## PDH-E1 BETA Pyruvate dehydrogenase E1 component subunit beta-2, chloroplastic, Arabidopsis thaliana [Q9C6Z3]

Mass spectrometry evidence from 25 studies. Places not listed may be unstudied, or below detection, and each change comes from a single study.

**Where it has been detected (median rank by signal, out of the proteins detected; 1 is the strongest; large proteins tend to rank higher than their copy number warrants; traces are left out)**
* seedling (Arabidopsis thaliana with Actinacidiphila cocklensis) [no. 850 of 2400 (1 study)]
* seedling [no. 1200 of 4700 (9 studies, middle half 1100 to 1500)]
* seed [no. 1200 of 4600 (2 studies, 980 to 1500)]
* seedling (Arabidopsis thaliana with Actinacidiphila bryophytorum) [no. 1100 of 2400 (1 study)]
* root [no. 2000 of 5500 (4 studies, 480 to 4300)]
* whole plant [no. 1900 of 4600 (4 studies, 1300 to 4200)]
* shoot [no. 2400 of 5200 (2 studies, 1500 to 3200)]
* leaf [no. 1900 of 3200 (3 studies, 1500 to 2200)]

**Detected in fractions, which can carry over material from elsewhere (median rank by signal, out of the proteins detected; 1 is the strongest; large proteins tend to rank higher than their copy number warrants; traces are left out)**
* hypocotyl, cytosol [no. 670 of 2900 (1 study)]
* shoot, thylakoids [no. 760 of 2600 (1 study)]

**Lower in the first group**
* leaves of 28-day-old Arabidopsis thaliana plants | pNHP1 line vs wild type | 1.7x (n=3)
* leaves of 28-day-old Arabidopsis thaliana plants | pNHP2 line vs wild type | 1.8x (n=3)
* seedlings of Arabidopsis thaliana Col-0 | 150 mM NaCl for 2 days vs untreated, in Col-0 | 1.8x (n=3)
* Arabidopsis thaliana Col-0 plants | nitrogen starvation vs control with nitrogen | 1.6x (n=4)
* Arabidopsis thaliana plants | carbon starvation vs control with carbon, in atg5 knockout | 2.7x (n=4)
* Arabidopsis thaliana plants | nitrogen starvation vs control with nitrogen, in atg5 knockout | 1.7x (n=4)
* Arabidopsis thaliana plants | carbon starvation vs control with carbon, in atg7 knockout | 1.8x (n=4); this study has 2 more such comparisons

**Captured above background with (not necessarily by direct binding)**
* anti-GFP pull-downs from Arabidopsis thaliana seedlings | GFP-FREE1 pull-down vs GFP alone | quantified only in GFP-FREE1 (n=3)